Apolipoprotein B (APOB), Gallus gallus

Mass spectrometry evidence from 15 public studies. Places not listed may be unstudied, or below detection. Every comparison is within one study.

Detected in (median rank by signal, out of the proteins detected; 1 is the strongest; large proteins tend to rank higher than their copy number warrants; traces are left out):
• egg yolk: rank 2 of 58 (1 study)
• midbrain: rank 67 of 5800 (1 study)
• blood plasma: rank 56 of 410 (2 studies, 46 to 67)
• brain: rank 420 of 6300 (1 study)
• egg vitelline membrane: rank 63 of 120 (1 study)
• liver: rank 500 of 3300 (2 studies, 400 to 600)
• skeletal muscle: rank 290 of 1000 (1 study)
• DT40 cells: rank 900 of 5100 (2 studies, 860 to 940)
• bursa of Fabricius (Gallus gallus with Reticuloendotheliosis virus): rank 1100 of 5600 (1 study)
• chondrogenic micromass culture: rank 2200 of 5900 (1 study)

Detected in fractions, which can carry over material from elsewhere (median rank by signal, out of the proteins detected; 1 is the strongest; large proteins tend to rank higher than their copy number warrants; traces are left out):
• egg yolk, extracellular vesicles: rank 2 of 290 (2 studies, 2 to 3)

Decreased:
• vitelline membrane of eggs from laying hens; 28 days storage at 4°C vs freshly laid: 11× (n=4)

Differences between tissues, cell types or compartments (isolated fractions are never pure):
• Gallus gallus embryo cells; migrasomes (collagen) vs cell body: 3.4× higher (n=3)